fni (Isopentenyl-diphosphate delta-isomerase), Staphylococcus aureus [Q2FVR9]

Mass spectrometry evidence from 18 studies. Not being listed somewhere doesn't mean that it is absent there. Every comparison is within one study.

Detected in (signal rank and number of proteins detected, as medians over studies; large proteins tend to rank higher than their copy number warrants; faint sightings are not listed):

- cultured cells	no. 580 of 1400 (17 studies, middle half 500 to 610)

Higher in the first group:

- 16 h vs 3 h of growth, in secreted proteins from Staphylococcus aureus USA300 LAC cultures grown in TSB: 1.8x (n=4)

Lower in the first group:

- growth in milk vs growth on BHI, in Staphylococcus aureus JE2 (MRSA) cultures grown on agar: 9.6x (n=5)
- growth in milk vs growth on bovine serum, in Staphylococcus aureus JE2 (MRSA) cultures grown on agar: 9.5x (n=5)